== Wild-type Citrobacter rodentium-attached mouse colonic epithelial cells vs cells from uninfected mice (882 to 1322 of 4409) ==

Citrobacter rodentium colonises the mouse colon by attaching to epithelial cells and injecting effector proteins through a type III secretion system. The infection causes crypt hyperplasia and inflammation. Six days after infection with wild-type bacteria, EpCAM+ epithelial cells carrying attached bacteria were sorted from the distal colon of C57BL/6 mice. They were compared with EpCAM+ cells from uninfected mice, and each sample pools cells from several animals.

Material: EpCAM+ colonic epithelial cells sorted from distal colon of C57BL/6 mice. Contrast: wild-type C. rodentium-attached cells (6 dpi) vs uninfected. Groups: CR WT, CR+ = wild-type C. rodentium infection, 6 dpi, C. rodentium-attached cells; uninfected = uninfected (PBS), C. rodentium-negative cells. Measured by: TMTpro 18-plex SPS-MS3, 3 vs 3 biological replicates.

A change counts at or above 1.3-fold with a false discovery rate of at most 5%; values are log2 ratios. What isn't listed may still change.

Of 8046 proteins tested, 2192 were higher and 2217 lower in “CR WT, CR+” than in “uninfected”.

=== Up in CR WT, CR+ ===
• trpA, Tryptophan synthase alpha chain | +4.0, 3/3 agree
• sitA, Iron ABC transporter, substrate-binding protein | +4.0, 3/3 agree
• ROD_07741, Putative phosphatidylethanolamine-binding protein | +4.0, 3/3 agree
• cesT, T3SS chaperone CesT | +4.0, 3/3 agree
• ROD_15441, Malto-oligosyltrehalose trehalohydrolase | +4.0, 3/3 agree
• trpR, Trp operon repressor | +3.9, 3/3 agree
• ROD_12011, ABC transporter, periplasmic binding component | +3.9, 3/3 agree
• ROD_01921, ISCro1 transposase C | +3.9, 3/3 agree
• uspA, Universal stress protein | +3.9, 3/3 agree
• rimM, Ribosome maturation factor RimM | +3.9, 3/3 agree
• secD, Protein translocase subunit SecD | +3.9, 3/3 agree
• tolR, Tol-Pal system protein TolR | +3.9, 3/3 agree
• tpx, Thiol peroxidase | +3.9, 3/3 agree
• ROD_36461, Putative prophage exported protein | +3.9, 3/3 agree
• aspS, Aspartate--tRNA ligase | +3.9, 3/3 agree
• purB, Adenylosuccinate lyase | +3.9, 3/3 agree
• bglX, Periplasmic beta-glucosidase | +3.9, 3/3 agree
• sdhA, Succinate dehydrogenase flavoprotein subunit | +3.9, 3/3 agree
• nrdD, Anaerobic ribonucleoside-triphosphate reductase | +3.9, 3/3 agree
• prs, Ribose-phosphate pyrophosphokinase | +3.9, 3/3 agree
• pntB, NAD(P) transhydrogenase subunit beta | +3.9, 3/3 agree
• cysJ, Sulfite reductase | +3.9, 3/3 agree
• gpmI, 2,3-bisphosphoglycerate-independent phosphoglycerate mutase | +3.9, 3/3 agree
• tolB, Tol-Pal system protein TolB | +3.9, 3/3 agree
• cysI, Sulfite reductase | +3.9, 3/3 agree
• rplW, 50S ribosomal protein L23 | +3.9, 3/3 agree
• nanA, N-acetylneuraminate lyase | +3.9, 3/3 agree
• clpX, ATP-dependent Clp protease ATP-binding subunit ClpX | +3.9, 3/3 agree
• lepA, Elongation factor 4 | +3.9, 3/3 agree
• ROD_22441, ABC transporter, substrate-binding protein | +3.9, 3/3 agree
• metB, Cystathionine gamma-synthase | +3.9, 3/3 agree
• pnp, Polyribonucleotide nucleotidyltransferase | +3.9, 3/3 agree
• bfr, Bacterioferritin | +3.9, 3/3 agree
• phoB, Phosphate regulon transcriptional regulatory protein PhoB | +3.9, 3/3 agree
• purL, Phosphoribosylformylglycinamidine synthase | +3.9, 3/3 agree
• hslO, 33 kDa chaperonin | +3.9, 3/3 agree
• queA, S-adenosylmethionine:tRNA ribosyltransferase-isomerase | +3.9, 2/2 agree
• tktA, Transketolase | +3.9, 3/3 agree
• cesD2, T3SS chaperone CesD2 | +3.9, 3/3 agree
• rlmN, Dual-specificity RNA methyltransferase RlmN | +3.9, 2/2 agree
• sufC, ABC transport ATP-binding protein (Component of SufBCD complex) | +3.9, 3/3 agree
• atpA, ATP synthase subunit alpha | +3.9, 3/3 agree
• bamA, Outer membrane protein assembly factor BamA | +3.9, 3/3 agree
• rpoC, DNA-directed RNA polymerase subunit beta' | +3.9, 3/3 agree
• gyrB, DNA gyrase subunit B | +3.9, 3/3 agree
• hisA, 1-(5-phosphoribosyl)-5-[(5-phosphoribosylamino)methylideneamino] imidazole-4-carboxamide isomerase | +3.9, 3/3 agree
• glmU, Bifunctional protein GlmU | +3.9, 3/3 agree
• adcA, Putative adhesin autotransporter | +3.9, 3/3 agree
• ROD_32951, UPF0307 protein ROD_32951 | +3.9, 3/3 agree
• rpsO, 30S ribosomal protein S15 | +3.9, 3/3 agree
• glmS, Glutamine--fructose-6-phosphate aminotransferase [isomerizing] | +3.9, 3/3 agree
• infC, Translation initiation factor IF-3 | +3.9, 3/3 agree
• leuD, 3-isopropylmalate dehydratase small subunit | +3.9, 3/3 agree
• deoD, Purine nucleoside phosphorylase DeoD-type | +3.9, 3/3 agree
• ROD_31401, Putative membrane protein | +3.9, 3/3 agree
• cutF, Copper homeostasis protein (Lipoprotein nlpE) | +3.9, 3/3 agree
• atpD, ATP synthase subunit beta | +3.9, 3/3 agree
• pta, Phosphate acetyltransferase | +3.9, 3/3 agree
• mglB, D-galactose/methyl-galactoside binding periplasmic protein MglB | +3.9, 3/3 agree
• artI, Arginine ABC transporter, substrate-binding protein | +3.9, 3/3 agree
• nlpI, Lipoprotein NlpI | +3.9, 3/3 agree
• ROD_23041, GTP-binding protein | +3.9, 3/3 agree
• ROD_13631, Putative FAD-binding oxidase | +3.9, 3/3 agree
• ROD_p321, Conserved hypothetical plasmid protein | +3.9, 3/3 agree
• ROD_50501, Putative peptidase | +3.9, 3/3 agree
• znuA, High-affinity zinc uptake system protein ZnuA | +3.9, 3/3 agree
• deaD, ATP-dependent RNA helicase DeaD | +3.9, 3/3 agree
• rnb, Exoribonuclease 2 | +3.9, 3/3 agree
• bamB, Outer membrane protein assembly factor BamB | +3.8, 3/3 agree
• nrdA, Ribonucleoside-diphosphate reductase | +3.8, 3/3 agree
• nemA, N-ethylmaleimide reductase | +3.8, 3/3 agree
• ROD_33731, Protein adenylyltransferase | +3.8, 3/3 agree
• thiI, tRNA sulfurtransferase | +3.8, 3/3 agree
• manZ, Mannose-specific PTS system EIID component | +3.8, 3/3 agree
• ROD_33051, DgaE family pyridoxal phosphate-dependent ammonia lyase | +3.8, 3/3 agree
• gst, Glutathione S-transferase | +3.8, 3/3 agree
• fbaB, Fructose-bisphosphate aldolase class 1 | +3.8, 3/3 agree
• ROD_46831, Putative phospholipid-binding protein | +3.8, 3/3 agree
• frdB, Fumarate reductase iron-sulfur subunit | +3.8, 3/3 agree
• acnB, Aconitate hydratase B | +3.8, 3/3 agree
• kdsA, 2-dehydro-3-deoxyphosphooctonate aldolase | +3.8, 3/3 agree
• nfnB, Oxygen-insensitive NAD(P)H nitroreductase | +3.8, 3/3 agree
• dcd, dCTP deaminase | +3.8, 3/3 agree
• talA, Transaldolase | +3.8, 3/3 agree
• tkrA, Glyoxylate/hydroxypyruvate reductase B | +3.8, 3/3 agree
• ROD_35701, Putative monooxygenase | +3.8, 3/3 agree
• fbp, Fructose-1,6-bisphosphatase class 1 | +3.8, 3/3 agree
• rpmA, 50S ribosomal protein L27 | +3.8, 3/3 agree
• nagE, N-acetylglucosamine-specific PTS system EIICBA components | +3.8, 3/3 agree
• lpdA, Dihydrolipoyl dehydrogenase | +3.8, 3/3 agree
• hisC, Histidinol-phosphate aminotransferase | +3.8, 3/3 agree
• ROD_29971, T3SS component | +3.8, 3/3 agree
• metG, Methionine--tRNA ligase | +3.8, 3/3 agree
• espD, T3SS translocator protein EspD | +3.8, 3/3 agree
• mtn, 5'-methylthioadenosine/S-adenosylhomocysteine nucleosidase | +3.8, 3/3 agree
• ROD_45901, Putative membrane protein | +3.8, 3/3 agree
• codA, Cytosine deaminase | +3.8, 3/3 agree
• ftsH, ATP-dependent zinc metalloprotease FtsH | +3.8, 3/3 agree
• Plet1, Placenta-expressed transcript 1 protein from Mus musculus | +3.8, 3/3 agree
• rplJ, 50S ribosomal protein L10 | +3.8, 3/3 agree
• ppsA, Phosphoenolpyruvate synthase | +3.8, 3/3 agree
• hisG, ATP phosphoribosyltransferase | +3.8, 3/3 agree
• pdxJ, Pyridoxine 5'-phosphate synthase | +3.8, 3/3 agree
• pepT, Peptidase T | +3.8, 3/3 agree
• escC, Type 3 secretion system secretin | +3.8, 3/3 agree
• ldhA, D-lactate dehydrogenase | +3.8, 3/3 agree
• lpoA, Penicillin-binding protein activator LpoA | +3.8, 3/3 agree
• ROD_06201, ERF1_3 domain-containing protein | +3.7, 3/3 agree
• ilvI, Acetolactate synthase | +3.7, 3/3 agree
• ROD_05441, Protein QmcA | +3.7, 3/3 agree
• srlQ, Arabinose 5-phosphate isomerase | +3.7, 3/3 agree
• aroK, Shikimate kinase 1 | +3.7, 3/3 agree
• ilvG, Acetolactate synthase | +3.7, 3/3 agree
• asnB, Asparagine synthetase B [glutamine-hydrolyzing] | +3.7, 3/3 agree
• manY, Mannose-specific PTS system EIIC component | +3.7, 3/3 agree
• ppc, Phosphoenolpyruvate carboxylase | +3.7, 3/3 agree
• cpxA, histidine kinase | +3.7, 3/3 agree
• mog, Molybdopterin biosynthesis Mog protein | +3.7, 3/3 agree
• pyrC, Dihydroorotase | +3.7, 3/3 agree
• ROD_24561, Ancillary SecYEG translocon subunit | +3.7, 3/3 agree
• hfq, RNA-binding protein Hfq | +3.7, 3/3 agree
• sdhB, Succinate dehydrogenase iron-sulfur subunit | +3.7, 3/3 agree
• lpoB, Penicillin-binding protein activator LpoB | +3.7, 3/3 agree
• cysG, Siroheme synthase | +3.7, 3/3 agree
• fhuA, Ferrichrome-iron TonB-dependent receptor | +3.7, 3/3 agree
• leuA, 2-isopropylmalate synthase | +3.7, 3/3 agree
• cysB, Cys regulon transcriptional activator | +3.7, 3/3 agree
• ROD_35281, CopG family transcriptional regulator | +3.7, 3/3 agree
• acrA, Acriflavin resistance protein A | +3.7, 3/3 agree
• fruA, Fructose-specific PTS system EIIBC component | +3.7, 3/3 agree
• purF, Amidophosphoribosyltransferase | +3.7, 3/3 agree
• regA, Transcriptional regulator of virulence RegA | +3.7, 3/3 agree
• pldA, Phospholipase A1 | +3.7, 3/3 agree
• orn, Oligoribonuclease | +3.7, 3/3 agree
• ROD_44531, OsmC family protein | +3.7, 3/3 agree
• rpsB, 30S ribosomal protein S2 | +3.7, 3/3 agree
• recA, Protein RecA | +3.7, 3/3 agree
• menB, 1,4-dihydroxy-2-naphthoyl-CoA synthase | +3.7, 3/3 agree
• pyrG, CTP synthase | +3.7, 3/3 agree
• metJ, Met repressor | +3.7, 3/3 agree
• hflC, Protein HflC | +3.7, 3/3 agree
• nadE, NH(3)-dependent NAD(+) synthetase | +3.7, 3/3 agree
• ihfB, Integration host factor subunit beta | +3.7, 3/3 agree
• imp, LPS-assembly protein LptD | +3.7, 3/3 agree
• ilvB, Acetolactate synthase | +3.7, 3/3 agree
• ROD_35661, Possible exported protein | +3.7, 3/3 agree
• lon, Lon protease | +3.7, 3/3 agree
• slyA, Transcriptional regulator SlyA | +3.6, 3/3 agree
• deoB, Phosphopentomutase | +3.6, 3/3 agree
• pemK, mRNA interferase | +3.6, 3/3 agree
• degQ, Periplasmic serine endoprotease DegP-like | +3.6, 3/3 agree
• kdpB, Potassium-transporting ATPase ATP-binding subunit | +3.6, 3/3 agree
• kfcE, Putative fimbrial chaperone protein | +3.6, 3/3 agree
• nuoG, NADH-quinone oxidoreductase | +3.6, 3/3 agree
• sufB, Component of SufB-SufC-SufD cysteine desulfurase activator complex | +3.6, 3/3 agree
• tsaD, tRNA N6-adenosine threonylcarbamoyltransferase | +3.6, 3/3 agree
• rpsD, 30S ribosomal protein S4 | +3.6, 3/3 agree
• vacJ, Lipoprotein | +3.6, 3/3 agree
• potD, Putrescine-binding periplasmic protein | +3.6, 3/3 agree
• trmB, tRNA (guanine-N(7)-)-methyltransferase | +3.6, 3/3 agree
• parA, Putative plasmid partitioning protein | +3.6, 3/3 agree
• purD, Phosphoribosylamine--glycine ligase | +3.6, 3/3 agree
• dnaN, Beta sliding clamp | +3.6, 3/3 agree
• ROD_38411, MOSC domain-containing protein | +3.6, 3/3 agree
• rplT, 50S ribosomal protein L20 | +3.6, 3/3 agree
• entE, Enterobactin synthetase component E | +3.6, 3/3 agree
• ispG, 4-hydroxy-3-methylbut-2-en-1-yl diphosphate synthase (flavodoxin) | +3.6, 3/3 agree
• valS, Valine--tRNA ligase | +3.6, 3/3 agree
• ROD_13291, Putative phosphatase | +3.6, 3/3 agree
• tolA, Colicin import protein | +3.6, 3/3 agree
• ROD_46761, Putative acetyltransferase | +3.6, 3/3 agree
• prfB, Peptide chain release factor 2 | +3.6, 3/3 agree
• uvrA, UvrABC system protein A | +3.6, 3/3 agree
• msrA, Peptide methionine sulfoxide reductase MsrA | +3.6, 2/2 agree
• mutL, DNA mismatch repair protein MutL | +3.6, 3/3 agree
• hslS, Small heat shock protein IbpB | +3.6, 3/3 agree
• murG, UDP-N-acetylglucosamine--N-acetylmuramyl-(pentapeptide) pyrophosphoryl-undecaprenol N-acetylglucosamine transferase | +3.6, 3/3 agree
• fumA, Fumarate hydratase class I | +3.6, 3/3 agree
• rfbC, dTDP-4-dehydrorhamnose 3,5-epimerase | +3.6, 3/3 agree
• ROD_17461, Ferritin-like domain-containing protein | +3.6, 3/3 agree
• pepD, Aminoacyl-histidine dipeptidase | +3.6, 3/3 agree
• nuoF, NADH-quinone oxidoreductase subunit F | +3.6, 3/3 agree
• rnc, Ribonuclease 3 | +3.6, 3/3 agree
• glnS, Glutamine--tRNA ligase | +3.6, 3/3 agree
• proP, Proline/betaine transporter | +3.6, 3/3 agree
• clpP, ATP-dependent Clp protease proteolytic subunit | +3.6, 3/3 agree
• glgA, Glycogen synthase | +3.6, 3/3 agree
• ROD_10291, Uncharacterized protein | +3.6, 2/2 agree
• ROD_11151, UPF0312 protein ROD_11151 | +3.6, 3/3 agree
• ilvH, Acetolactate synthase small subunit | +3.6, 3/3 agree
• arcA, Aerobic respiration control protein | +3.6, 3/3 agree
• cysS, Cysteine--tRNA ligase | +3.6, 3/3 agree
• rdgC, Recombination-associated protein RdgC | +3.6, 3/3 agree
• ubiE, Ubiquinone/menaquinone biosynthesis C-methyltransferase UbiE | +3.6, 3/3 agree
• cirA, Colicin I TonB-dependent receptor | +3.5, 3/3 agree
• bcsB, Cyclic di-GMP-binding protein | +3.5, 3/3 agree
• pyrD, Dihydroorotate dehydrogenase (quinone) | +3.5, 3/3 agree
• phoU, Phosphate-specific transport system accessory protein PhoU | +3.5, 3/3 agree
• ROD_17331, Putative short chain dehydrogenase | +3.5, 3/3 agree
• gabD, Succinate-semialdehyde dehydrogenase | +3.5, 3/3 agree
• ROD_20791, DUF4747 family protein | +3.5, 3/3 agree
• azoR, FMN dependent NADH:quinone oxidoreductase | +3.5, 3/3 agree
• hisF, Imidazole glycerol phosphate synthase subunit HisF | +3.5, 3/3 agree
• dppF, Dipeptide ABC transporter, ATP-binding protein | +3.5, 3/3 agree
• atpG, ATP synthase gamma chain | +3.5, 3/3 agree
• ROD_42551, Putative outer membrane protein | +3.5, 3/3 agree
• mutS, DNA mismatch repair protein MutS | +3.5, 3/3 agree
• proS, Proline--tRNA ligase | +3.5, 3/3 agree
• relA, GTP pyrophosphokinase | +3.5, 3/3 agree
• cysH, Phosphoadenosine 5'-phosphosulfate reductase | +3.5, 3/3 agree
• ROD_46191, Lipopolysaccharide export system ATP-binding protein LptB | +3.5, 3/3 agree
• nuoC, NADH-quinone oxidoreductase subunit C/D | +3.5, 3/3 agree
• ROD_40931, Uncharacterized protein | +3.5, 3/3 agree
• ribH, 6,7-dimethyl-8-ribityllumazine synthase | +3.5, 3/3 agree
• lrhA, NADH dehydrogenase operon transcriptional regulator | +3.5, 3/3 agree
• entB, isochorismatase | +3.5, 3/3 agree
• pcnB, Poly(A) polymerase I | +3.5, 3/3 agree
• serB, Phosphoserine phosphatase | +3.5, 3/3 agree
• fruB, Multiphosphoryl transfer protein | +3.5, 3/3 agree
• guaB, Inosine-5'-monophosphate dehydrogenase | +3.5, 3/3 agree
• espF, T3SS effector protein EspF | +3.5, 3/3 agree

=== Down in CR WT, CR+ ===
• Crtc2 | -1.2, 3/3 agree
• Birc2 | -1.2, 3/3 agree
• Tnip1 | -1.2, 3/3 agree
• Fcsk | -1.2, 3/3 agree
• Nucks1 | -1.2, 3/3 agree
• Ppp1r1b | -1.2, 3/3 agree
• Hectd3 | -1.2, 3/3 agree
• Ywhaz | -1.2, 3/3 agree
• Fhip1b | -1.2, 3/3 agree
• Prcp | -1.2, 3/3 agree
• Ston1 | -1.2, 3/3 agree
• Pten | -1.2, 3/3 agree
• Trak1 | -1.2, 3/3 agree
• Tspan33 | -1.2, 3/3 agree
• Rgl3 | -1.2, 3/3 agree
• Sdc1 | -1.2, 3/3 agree
• Kyat3 | -1.2, 3/3 agree
• Cftr | -1.2, 3/3 agree
• Eef2k | -1.2, 3/3 agree
• Gm2a | -1.2, 3/3 agree
• Cryz | -1.2, 3/3 agree
• Armc1 | -1.2, 3/3 agree
• Vps33b | -1.2, 3/3 agree
• Pmm2 | -1.2, 3/3 agree
• P01660, Ig kappa chain V-III region PC 3741/TEPC 111 | -1.2, 3/3 agree
• Denr | -1.2, 3/3 agree
• Ccdc9 | -1.2, 3/3 agree
• Acadm | -1.2, 3/3 agree
• Gde1 | -1.2, 3/3 agree
• Mast2 | -1.2, 3/3 agree
• Eef1akmt2 | -1.2, 3/3 agree
• Osbp | -1.2, 3/3 agree
• Nudt6 | -1.2, 3/3 agree
• Pygb | -1.2, 3/3 agree
• Mcur1 | -1.2, 3/3 agree
• Fbxl3 | -1.2, 3/3 agree
• Arhgap27 | -1.2, 3/3 agree
• Macrod1 | -1.2, 3/3 agree
• Maob | -1.2, 3/3 agree
• Tradd | -1.2, 3/3 agree
• Wars1 | -1.2, 3/3 agree
• Ankrd44 | -1.2, 3/3 agree
• Mapk14 | -1.2, 3/3 agree
• Efhd2 | -1.2, 3/3 agree
• Manba | -1.2, 3/3 agree
• Tbcel | -1.2, 3/3 agree
• Blmh | -1.2, 3/3 agree
• Eif5a | -1.2, 3/3 agree
• Rufy3 | -1.2, 3/3 agree
• Traf2 | -1.2, 3/3 agree
• Tbc1d2 | -1.2, 3/3 agree
• Vdac3 | -1.2, 3/3 agree
• Bcl2l2 | -1.2, 3/3 agree
• Gpd1l | -1.2, 3/3 agree
• P01878, Ig alpha chain C region | -1.2, 3/3 agree
• Sh3bp1 | -1.2, 3/3 agree
• Gdi2 | -1.2, 3/3 agree
• Tcea1 | -1.2, 3/3 agree
• Sephs1 | -1.2, 3/3 agree
• Ikbkg | -1.2, 3/3 agree
• Kit | -1.2, 3/3 agree
• Traf3 | -1.2, 3/3 agree
• Msi2 | -1.2, 3/3 agree
• Nck1 | -1.2, 3/3 agree
• Hagh | -1.2, 3/3 agree
• Pdcd5 | -1.1, 3/3 agree
• Dhfr | -1.1, 3/3 agree
• Bcr | -1.1, 3/3 agree
• Pls3 | -1.1, 3/3 agree
• Osbpl6 | -1.1, 3/3 agree
• Igkc | -1.1, 3/3 agree
• Ube2l3 | -1.1, 3/3 agree
• Nudt5 | -1.1, 3/3 agree
• Glyctk | -1.1, 3/3 agree
• Tk2 | -1.1, 3/3 agree
• Alad | -1.1, 3/3 agree
• Bpnt1 | -1.1, 3/3 agree
• Dynll2 | -1.1, 3/3 agree
• Aldh1a1 | -1.1, 3/3 agree
• Mapk10 | -1.1, 3/3 agree
• Tbc1d17 | -1.1, 3/3 agree
• Pcca | -1.1, 3/3 agree
• Ccs | -1.1, 3/3 agree
• Shmt1 | -1.1, 3/3 agree
• Cbl | -1.1, 3/3 agree
• Usp4 | -1.1, 3/3 agree
• Amdhd2 | -1.1, 3/3 agree
• Fam110c | -1.1, 3/3 agree
• Ccdc6 | -1.1, 3/3 agree
• Cox16 | -1.1, 3/3 agree
• Naaa | -1.1, 3/3 agree
• Rock1 | -1.1, 3/3 agree
• Fdxr | -1.1, 3/3 agree
• Eps8l2 | -1.1, 3/3 agree
• Frmd8 | -1.1, 3/3 agree
• Ankrd54 | -1.1, 3/3 agree
• Ppm1b | -1.1, 3/3 agree
• Rnpep | -1.1, 3/3 agree
• Hnrnph2 | -1.1, 3/3 agree
• Tpp1 | -1.1, 3/3 agree
• Aldh3b2 | -1.1, 3/3 agree
• Pfkfb4 | -1.1, 3/3 agree
• Dpp7 | -1.1, 3/3 agree
• Cdk18 | -1.1, 3/3 agree
• Ano1 | -1.1, 3/3 agree
• Adprh | -1.1, 3/3 agree
• Pcyt2 | -1.1, 3/3 agree
• Rap1gap2 | -1.1, 3/3 agree
• Ttc39b | -1.1, 3/3 agree
• Garem1 | -1.1, 3/3 agree
• Unc119 | -1.1, 3/3 agree
• Them4 | -1.1, 3/3 agree
• Pals2 | -1.1, 3/3 agree
• Bles03 | -1.1, 3/3 agree
• Pcbd1 | -1.1, 3/3 agree
• Coro7 | -1.1, 3/3 agree
• Hrh1 | -1.1, 3/3 agree
• Psmd9 | -1.1, 3/3 agree
• Mcts1 | -1.1, 3/3 agree
• Rcbtb1 | -1.1, 3/3 agree
• Hspa4l | -1.1, 3/3 agree
• Bphl | -1.1, 3/3 agree
• Guk1 | -1.1, 3/3 agree
• Ctsh | -1.1, 3/3 agree
• Ak3 | -1.1, 3/3 agree
• Tuba1c | -1.1, 3/3 agree
• Fam83g | -1.1, 3/3 agree
• Endog | -1.1, 3/3 agree
• Avl9 | -1.1, 3/3 agree
• Bcl2l11 | -1.1, 3/3 agree
• Cyfip1 | -1.1, 3/3 agree
• Papss1 | -1.1, 3/3 agree
• Zbtb8os | -1.1, 3/3 agree
• Mtmr11 | -1.1, 3/3 agree
• Fahd2a | -1.1, 3/3 agree
• Rnasel | -1.1, 3/3 agree
• Abi1 | -1.1, 3/3 agree
• Rhpn2 | -1.1, 3/3 agree
• Nmnat3 | -1.1, 3/3 agree
• Acsm3 | -1.1, 3/3 agree
• Abcb6 | -1.1, 3/3 agree
• Synpo | -1.1, 3/3 agree
• Cbr4 | -1.1, 3/3 agree
• Pitpnb | -1.1, 3/3 agree
• Hmgb2 | -1.1, 3/3 agree
• Dync1li2 | -1.1, 3/3 agree
• Rab28 | -1.1, 3/3 agree
• Fzd5 | -1.1, 3/3 agree
• Eci3 | -1.1, 3/3 agree
• Etfdh | -1.1, 3/3 agree
• Snx12 | -1.1, 3/3 agree
• Rida | -1.1, 3/3 agree
• Serpinb1a | -1.1, 3/3 agree
• Tesk2 | -1.1, 3/3 agree
• Commd5 | -1.1, 3/3 agree
• Park7 | -1.1, 3/3 agree
• Ociad2 | -1.1, 3/3 agree
• Echdc3 | -1.1, 3/3 agree
• Dip2a | -1.1, 3/3 agree
• Ccndbp1 | -1.1, 3/3 agree
• Arrb1 | -1.1, 3/3 agree
• Abracl | -1.1, 3/3 agree
• Tsg101 | -1.1, 3/3 agree
• Arfgap3 | -1.1, 3/3 agree
• H2bc21 | -1.1, 3/3 agree
• Ywhaq | -1.1, 3/3 agree
• Auh | -1.1, 3/3 agree
• Dctpp1 | -1.1, 3/3 agree
• Clic4 | -1.1, 3/3 agree
• Pdcd6 | -1.1, 3/3 agree
• Rilp | -1.1, 3/3 agree
• Usp5 | -1.1, 3/3 agree
• Rfk | -1.1, 3/3 agree
• Coasy | -1.1, 3/3 agree
• Prune1 | -1.1, 3/3 agree
• Prdx5 | -1.0, 3/3 agree
• Itpa | -1.0, 3/3 agree
• Dstn | -1.0, 3/3 agree
• Eif1b | -1.0, 3/3 agree
• Wwp2 | -1.0, 3/3 agree
• Mthfs | -1.0, 3/3 agree
• Pgam1 | -1.0, 3/3 agree
• Tkt | -1.0, 3/3 agree
• Slc25a20 | -1.0, 3/3 agree
• Lancl1 | -1.0, 3/3 agree
• Tpmt | -1.0, 3/3 agree
• Slc25a40 | -1.0, 3/3 agree
• Fmo4 | -1.0, 3/3 agree
• Gmip | -1.0, 3/3 agree
• Stk26 | -1.0, 3/3 agree
• Sra1 | -1.0, 3/3 agree
• Vps26a | -1.0, 3/3 agree
• Cacul1 | -1.0, 3/3 agree
• Dguok | -1.0, 3/3 agree
• Rela | -1.0, 3/3 agree
• Mccc1 | -1.0, 3/3 agree
• Ptpa | -1.0, 3/3 agree
• Mob2 | -1.0, 3/3 agree
• Ces1d | -1.0, 3/3 agree
• Capns1 | -1.0, 3/3 agree
• Il18 | -1.0, 3/3 agree
• Prorsd1 | -1.0, 3/3 agree
• Uck1 | -1.0, 3/3 agree
• Carhsp1 | -1.0, 3/3 agree
• D8Ertd738e | -1.0, 3/3 agree
• Asb13 | -1.0, 3/3 agree
• Impa2 | -1.0, 3/3 agree
• Otub1 | -1.0, 3/3 agree
• Acaa2 | -1.0, 3/3 agree
• RtcA | -1.0, 3/3 agree
• Dynlrb1 | -1.0, 3/3 agree
• Arpc4 | -1.0, 3/3 agree
• Borcs7 | -1.0, 3/3 agree
• Entpd5 | -1.0, 3/3 agree
• Traf6 | -1.0, 3/3 agree
• Gstz1 | -1.0, 3/3 agree
• Prpsap2 | -1.0, 3/3 agree
• Gna11 | -1.0, 3/3 agree
• Mbnl2 | -1.0, 3/3 agree
• Tbk1 | -1.0, 3/3 agree